ftsA (Cell division protein FtsA) in Flavobacterium johnsoniae

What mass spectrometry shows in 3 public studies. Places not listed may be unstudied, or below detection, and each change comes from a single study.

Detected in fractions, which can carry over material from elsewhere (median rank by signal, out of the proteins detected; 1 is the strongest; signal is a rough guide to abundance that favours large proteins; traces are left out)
* cultured cells, soluble fraction [#280 of 2400 (1 study)]
* cultured cells, membranes [#270 of 1700 (2 studies, 210 to 330)]
* cultured cells, outer membrane [#410 of 1800 (1 study)]